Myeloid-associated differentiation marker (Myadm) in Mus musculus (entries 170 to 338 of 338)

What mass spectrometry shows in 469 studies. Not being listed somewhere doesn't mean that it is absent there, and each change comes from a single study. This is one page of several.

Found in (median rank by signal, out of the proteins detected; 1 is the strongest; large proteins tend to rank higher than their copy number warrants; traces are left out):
- liver sinusoidal endothelial cells  no. 3500 of 6500 (1 study)
- testis  no. 4000 of 8500 (4 studies, 3500 to 4400)
- spinal cord neural stem cells  no. 3200 of 5400 (1 study)
- N9 microglia  no. 3500 of 6300 (1 study)
- spleen B cells  no. 3200 of 5300 (1 study)
- large intestine  no. 3800 of 7300 (1 study)
- colon (Mus musculus with Citrobacter rodentium)  no. 3000 of 4700 (1 study)
- B cells  no. 3400 of 6000 (1 study)
- cortical GFP-negative cells  no. 3000 of 4700 (1 study)
- immortalized bone marrow-derived macrophages  no. 3600 of 6300 (1 study)
- CGR8 cells  no. 3500 of 6000 (1 study)
- lung fibroblasts  no. 3900 of 7100 (1 study)
- Paneth cells  no. 3200 of 4600 (1 study)
- cortical neurons  no. 4200 of 7700 (2 studies, 2700 to 5600)
- BMA3.1A7 cells  no. 3600 of 5500 (1 study)
- embryo  no. 3700 of 5700 (1 study)
- gastruloids  no. 3500 of 5000 (1 study)
- posterior presomitic mesoderm  no. 4300 of 7400 (1 study)
- somites  no. 4400 of 7500 (1 study)
- anterior presomitic mesoderm  no. 4400 of 7500 (1 study)
- retina  no. 4000 of 5800 (3 studies, 3200 to 4000)
- forebrain  no. 4800 of 7600 (1 study)
- spinal cord stem cell cultures  no. 4900 of 7700 (1 study)
- ML-1 cells  no. 4700 of 7000 (1 study)

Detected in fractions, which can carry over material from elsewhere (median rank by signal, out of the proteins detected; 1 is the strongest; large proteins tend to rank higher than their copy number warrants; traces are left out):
- 4T1 cells, small extracellular vesicles  no. 93 of 3300 (2 studies, 59 to 130)
- small intestinal epithelial cells, membranes  no. 170 of 6400 (1 study)
- E0771 LM2 cells, plasma membrane  no. 140 of 3300 (1 study)
- HCA1 hepatocellular carcinoma cells, extracellular vesicles  no. 65 of 560 (1 study)
- lung, extracellular vesicles  no. 220 of 2600 (1 study)
- hepatic stellate cells, membranes  no. 280 of 3900 (1 study)
- B16-F1 cells, extracellular vesicles  no. 170 of 1500 (1 study)
- testis, extracellular vesicles  no. 110 of 500 (1 study)
- brain and spinal cord, myelin  no. 330 of 4400 (1 study)
- B16-F1R2 cells, extracellular vesicles  no. 210 of 1500 (1 study)
- 4T1 cells, big extracellular vesicles  no. 140 of 620 (1 study)
- brain, myelin  no. 200 of 1000 (1 study)
- B16-F10 cells, extracellular vesicles  no. 240 of 1500 (1 study)
- tail tendon, high salt/SDS extract  no. 210 of 1100 (1 study)
- COPI vesicles  no. 150 of 560 (1 study)
- dermal microvascular endothelial cells, extracellular vesicles  no. 360 of 3300 (1 study)
- tail tendon, soluble fraction  no. 330 of 2600 (1 study)
- striatum, extracellular vesicles  no. 190 of 790 (1 study)
- bone marrow-derived macrophages, phagosomes  no. 350 of 2100 (1 study)
- splenic dendritic cells, plasma membrane  no. 320 of 1400 (1 study)
- GT1-7 cells, mitochondria  no. 530 of 3400 (1 study)
- RAW264.7 cells, phagosomes  no. 490 of 2800 (1 study)
- GT1-7 cells, light organelle pellet  no. 560 of 3500 (1 study)
- bone marrow, membranes  no. 890 of 8500 (1 study)
- brain endothelial cells, extracellular vesicles  no. 730 of 4900 (1 study)
- embryonic fibroblasts, membranes  no. 680 of 3700 (1 study)
- brain, extracellular vesicles  no. 460 of 1700 (4 studies, 300 to 900)
- small intestinal epithelial cells, cytosol  no. 810 of 4900 (1 study)
- mesothelial cells, membranes  no. 910 of 6000 (1 study)
- adipocytes, extracellular vesicles  no. 510 of 1800 (1 study)
- lung, integral membranes  no. 640 of 2200 (1 study)
- brown adipocytes, mitochondria  no. 870 of 3200 (1 study)
- striatum, synaptosomes  no. 1400 of 7800 (1 study)
- spinal cord, insoluble fraction  no. 1000 of 3800 (1 study)
- C2C12 cells, nucleus  no. 1400 of 5800 (1 study)
- hippocampus, synaptosomes  no. 1300 of 5000 (3 studies, 490 to 1700)
- cerebral cortex, synaptosomes  no. 1900 of 8100 (1 study)
- gonadal white adipocytes, culture medium  no. 1800 of 6900 (1 study)
- cerebral cortex, synaptoneurosomes  no. 2300 of 8600 (1 study)

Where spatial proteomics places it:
- plasma membrane  kidney, liver

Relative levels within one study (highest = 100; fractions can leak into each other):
- left atrium 100, right atrium 90, left ventricle 49, right ventricle 21
- intestinal smooth muscle 100, intestinal villus 33, intestinal crypt (Paneth cell-enriched) 31
- lung 100, spleen 10
- blastocyst 100, morula 19, late 2-cell embryo 11, 8-cell embryo 11, down to MII oocytes 4
- cultured microglia 100, BV-2 cells 37, microglia 21
- brain 100, kidney 47, liver 37
- lung 100, spleen 94, stomach 51, subcutaneous white adipose tissue 50, down to bone marrow 20
- fractions of 4T1 cells: motile vesicles 100, blebbisomes 62, small extracellular vesicles 57, large extracellular vesicles 26, down to 2800 g pellet 25

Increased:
- MYCi361 vs untreated, both activated, in primary B cells from mouse lymph nodes: 2.2x (n=3)
- TLR9 ligand added vs none, in wild-type B cells stimulated with anti-IgM and anti-CD40, in splenic CD23+ B cells from mice, purified and stimulated in vitro: 1.4x (n=4)
- mTOR inhibitor (5 days) vs normal E4.5, in single pre-implantation mouse embryos: 3.3x (n=4)
- Compound 27 Elovl1 inhibitor (5 days) vs vehicle, in cytoplasmic fraction of bone marrow cells from INR leukemic mice co-cultured with bone marrow endothelial cells: 2.2x (n=3)
- Compound 27 Elovl1 inhibitor (7 days) vs vehicle, in membrane fraction of bone marrow cells from INR leukemic mice co-cultured with bone marrow endothelial cells: 1.6x (n=3)
- 4 weeks vs 1 week of age, in brain of C57BL/6J mice: 2.5x (n=9)
- repetitive mild closed head injury with vehicle vs naive uninjured, in brain of adult male C57BL/6 mice: 2.5x (n=4)
- Psme3 siRNA vs control luciferase siRNA, in mouse C2C12 myoblast cells: 1.5x (n=2)
- sorafenib vs DMSO, in C2C12 mouse myotubes: 2.1x (n=3)
- wild-type C. rodentium-attached cells (6 dpi) vs uninfected, in EpCAM+ colonic epithelial cells sorted from distal colon of C57BL/6 mice: 3.1x (n=3)
- CRM12 C. rodentium-attached cells (6 dpi) vs uninfected, in EpCAM+ colonic epithelial cells sorted from distal colon of C57BL/6 mice: 3.1x (n=3)
- CYLD-deficient vs wild-type, day 3 of reprogramming, in mouse embryonic fibroblasts and early iPSC colonies during reprogramming with Yamanaka factors: 1.9x (n=3)
- XO vs XX wild type, in female 1.8 XX mouse embryonic stem cells: 1.6x (n=6)
- Lsd1 knockout vs wild type, in mouse CCE embryonic stem cells: 1.7x (n=4)
- Elp3 knockout vs control, both with 50 nM rapamycin, in mouse EPP2 pancreatic cancer cells with doxycycline-induced Cas9: 1.6x (n=5)
- RDEB vs wild type, 10 weeks old, in forepaws of mice: 3x (n=3)
- nephrin immunization vs PBS control, in isolated glomeruli from kidneys of mice: 2.4x (n=6)
- LPS (24 h) vs untreated, in wild type cells, in immortalized adult-derived mouse microglial (IMG) cells: 1.6x (n=3)
- high-fat diet-induced obesity vs chow-fed control, in inguinal white adipose tissue of adult male C57BL/6J mice: 1.7x (n=5)
- AML1-ETO-driven vs MLL-AF9-driven leukemia, in leukemia stem cell-enriched GFP+Kit+ bone marrow cells from mice transplanted with LSK cells transduced with an oncogene: 23x (n=4)
- CCl4 vs olive oil control, in liver of male C57BL/6 mice: 2.2x (n=3)
- hepatocyte Tsc1 knockout with RagA GTP vs wild type, in livers of adult female mice after 24 h fasting: 1.5x (n=4)
- liver-specific Lonp1 knockout vs wild type, in liver of mice: 1.7x (n=3)
- hepatocyte-specific Atg7 knockout vs control, in cytoplasmic fraction of livers from 3-month-old C57BL/6 mice: 2.6x
- hepatocyte Atg7 knockout with p62 S351A vs control, in cytoplasmic fraction of livers from 3-month-old C57BL/6 mice: 2.6x
- brigatinib vs DMSO, in mouse lung tumor-derived cells expressing Eml4-Alk variant 3: quantified only in V3 brigatinib (n=4)
- osmotic stress (sucrose 450 mosm/L, 24 h) vs control medium, both mock transfected, in mouse embryonic fibroblast (MEF) cells: 2x (n=5)
- cerulein-induced acute pancreatitis vs sham, in pancreas of mice: 2.3x (n=6)
- beta-cell Vps41 knockout vs floxed control, in pancreatic islets of female mice: 1.7x (n=3)
- ERK inhibitor (24 h) vs DMSO, in primary myoblasts isolated from mouse gastrocnemius muscle and expanded in culture: 3x (n=3)
- IFN-γ and LPS (24 h) vs untreated, in mouse RAW264.7 macrophage cell line: 2.5x (n=3, technical repeats)
- 4 weeks vs 1 week of age, in spleen of C57BL/6J mice: 1.7x (n=10)
- fluvastatin pre-treatment vs none, both LPS + IL-4 in normal medium, in splenic B cells from adult C57BL/6J mice: 1.7x (n=4)
- Marchf1 knockout vs wild type, in splenic dendritic cells of mice: 2.6x (n=2)
- high-fat diet vs control diet, in subcutaneous white adipose tissue of adult male C57BL/6 mice: 1.6x (n=6)

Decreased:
- low-quality vs standard-quality feeder layer, medium at 6 h, in conditioned medium of lethally irradiated mouse 3T3-J2 fibroblast feeder cells: 4.2x (n=3)
- angiotensin II infusion vs saline, in aorta segments of adult male Ldlr-/- mice: 1.7x (n=48)
- LPS + IL-4 stimulation vs naive, in primary B cells from mouse lymph nodes, activated in culture: 2.4x (n=3)
- activated vs naive, in primary B cells from mouse lymph nodes: 4.7x (n=3)
- LPS and IL-4 (24 h) vs naive, in CD19+ B cells sorted from lymph nodes of adult C57BL/6 mice: 3.1x (n=3)
- anti-CD40 (40 h) vs naive, in B cells purified from lymph nodes of adult C57BL/6 mice: 1.7x (n=3)
- anti-CD40 + IL-4 (40 h) vs naive, in B cells purified from lymph nodes of adult C57BL/6 mice: 7.1x (n=3)
- anti-IgM (40 h) vs naive, in B cells purified from lymph nodes of adult C57BL/6 mice: 4.1x (n=3)
- anti-IgM + anti-CD40 (40 h) vs naive, in B cells purified from lymph nodes of adult C57BL/6 mice: 7.4x (n=3); this study has 2 more such comparisons
- FOXO inhibitor vs none, both under mTOR inhibitor for 5 days, in single pre-implantation mouse embryos: 2.6x (n=4)
- late G1 (high phospho-Rb) vs G0/early G1 (low phospho-Rb), in activated OT-1 CD8 T cells expanded in culture from mouse lymph nodes, fixed and sorted by cell cycle phase: 1.6x (n=3)
- CD3/CD28 stimulation for 48 h vs not stimulated, Foxk1 knockout, in CD8+ T cells from wild-type mice: 3.2x (n=4)
- DSS colitis day 10 vs healthy, in decellularized extracellular matrix of colon from mice: 2.6x (n=5)
- DSS colitis day 38 vs healthy, in decellularized extracellular matrix of colon from mice: 3.2x (n=5)
- DSS colitis day 80 vs healthy, in decellularized extracellular matrix of colon from mice: 2.5x (n=5)
- Usp30 knockout vs wild type, IL-2 maintained, in in vitro activated cytotoxic T lymphocytes from mouse, maintained in IL-2: 1.7x (n=4)
- Usp30 knockout vs wild type, both restimulated with anti-CD3 for 4.5 h plus cycloheximide, in in vitro activated cytotoxic T lymphocytes from mouse, maintained in IL-2: 1.7x (n=4)
- day 3 vs day 0 of reprogramming, wild-type, in mouse embryonic fibroblasts and early iPSC colonies during reprogramming with Yamanaka factors: 2.4x (n=3)
- Lonp1 siRNA knockdown (48 h) vs non-targeting siRNA, in immortalized mouse embryonic fibroblasts: 1.6x (n=3)
- Clpp knockout plus Lonp1 knockdown vs control, in immortalized mouse embryonic fibroblasts: 1.8x (n=3)
- wild-type LSD1 rescue vs Lsd1 knockout, in mouse CCE embryonic stem cells: 1.6x (n=4)
- catalytic-mutant LSD1 (A540E/K662A) rescue vs Lsd1 knockout, in mouse CCE embryonic stem cells: 1.4x (n=4)
- 4 weeks high-fat diet then 4 weeks chow vs 8 weeks regular chow, in epididymal visceral white adipose tissue of mice: 2.7x (n=5)
- 72 h vs 0 h, in mouse embryonic stem cell-derived gastruloids: 2.6x (n=3)
- 96 h vs 0 h, in mouse embryonic stem cell-derived gastruloids: 2.7x (n=3)
- 120 h vs 0 h, in mouse embryonic stem cell-derived gastruloids: 2.9x (n=3)
- 48 h vs 0 h, in mouse embryonic stem cell-derived gastruloids: 2.9x (n=3)
- AAV wild-type Rbm20 vs PBS, in wild-type mice, in hearts of mice: 1.4x (n=4)
- Kdm5b knockout pool vs wild type, both with LPS for 24 h, in immortalized adult-derived mouse microglial (IMG) cells: 1.7x (n=3)
- 4 weeks vs 1 week of age, in kidney of C57BL/6J mice: 1.8x (n=10)
- NPLC0393 vs no NPLC0393, both with CCl4, in liver of male C57BL/6 mice: 1.9x (n=3)
- 4 weeks vs 1 week of age, in liver of C57BL/6J mice: 2x (n=10)
- IL-4 vs untreated, in cultured primary mouse mast cells: 1.5x (n=4)
- Ndufs4 knockout vs non-targeting control, in allograft tumors of mouse melanoma cells grown in C57BL/6 mice: 1.7x (n=4)
- APP NL-G-F knock-in vs wild type, 12 months old, in CD11b-positive microglia isolated from cerebrum of mice: 1.5x (n=3)
- Psmb7 knockout vs ROSA control knockout, both stimulated with LPS, in RAW264.7-Dox-Cas9 mouse macrophage cells with Cas9 induced by doxycycline: 1.8x (n=3)
- glutamatergic neuron-specific Fbxo7 knockout vs wild type, in synaptic membrane fraction from striatum of mice: 1.6x (n=3)
- cold (5 °C) vs thermoneutral (30 °C), 3 weeks, in subcutaneous white adipose tissue of male C57BL/6J mice: 1.5x (n=5)
- smooth muscle-specific LRP1 knockout vs wild type, in superior mesenteric artery of 14-week-old mice: 3.4x (n=4)
- IRE1 knockout vs wild type, in murine T cells: 1.6x (n=3)

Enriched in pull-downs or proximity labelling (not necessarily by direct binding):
- Caveolin3 pull-down vs IgG control, in anti-Caveolin3 pull-downs from mouse cardiomyocyte cell culture vs anti-IgG pull-downs from mouse cardiomyocyte cell culture: 10x (n=6)
- hydroxylamine-treated vs no-hydroxylamine control, untreated cells, in acyl-biotin exchange pull-downs from immortalized mouse bone marrow-derived macrophages: 15x (n=3)
- hydroxylamine-treated vs no-hydroxylamine control, LPS-stimulated cells, in acyl-biotin exchange pull-downs from immortalized mouse bone marrow-derived macrophages: 14x (n=3)
- BIN1 isoform 1-TurboID vs cytosolic TurboID proximity labeling, in streptavidin pull-downs of TurboID-biotinylated proteins from mouse N2a neuroblastoma cells stably expressing TurboID, labelled with 50 µM biotin for 30 min: 2.4x (n=3)
- ZDHHC20 Y181G vs wild-type ZDHHC20, both with C18-Bz palmitate probe, in probe-labelled protein pull-downs from mouse PDA530 Met pancreatic cancer cells overexpressing ZDHHC20: quantified only in Y181G ZDHHC20 (n=4)

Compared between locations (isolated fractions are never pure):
- MoVes vs small EVs, in extracellular vesicles from mouse 4T1 breast cancer cells: 2x higher (n=3)
- MoVes vs large EVs, in extracellular vesicles from mouse 4T1 breast cancer cells: 3.4x higher (n=3)
- CD11b-high vs CD11b-low precursors, both from control mice, in Mus musculus bone marrow monocytes: 1.8x higher (n=4)
- brain capillary fraction vs whole brain lysate, in Mus musculus: 7.1x higher (n=4)
- cerebellum vs hippocampus, males, in Mus musculus synaptic membranes: 2.1x lower (n=4)
- crypt region (Paneth cell-enriched) vs smooth muscle, in laser-capture microdissected regions of mouse small intestine: 2.8x lower (n=3)
- kidney vs brain, in Mus musculus: 2.2x lower (n=2)
- left atrium vs left ventricle, in heart tissue of mice: 2x higher (n=3)
- liver vs brain, in Mus musculus: 2.7x lower (n=2)
- lung vs kidney, in Mus musculus: quantified only in lung (n=3)
- lung vs liver, ZT7, in Mus musculus nuclear extract: 31x higher (n=3)
- pDC vs cDC1, in Mus musculus: 2.2x lower (n=4)
- pDC vs cDC2, in Mus musculus: 2.2x lower (n=4)
- right atrium vs right ventricle, in heart tissue of mice: 3.6x higher (n=3)

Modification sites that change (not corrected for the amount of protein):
- S16 phosphorylation (O35682): HBSS starvation (1 h) vs fed DMEM, in ULK1-re-expressing cells, in ULK1/ULK2 double knockout mouse embryonic fibroblasts: 1.9x higher (n=5)
- T18 phosphorylation (O35682): dexamethasone vs untreated, both insulin-stimulated, in mouse 3T3-L1 adipocytes differentiated in culture: 3.9x higher (n=4)
- T18 phosphorylation (UID136465): 0.1 Gy X-rays vs unirradiated, 0.5 h after irradiation, in mouse IB10 embryonic stem cells: 6.3x lower (n=6)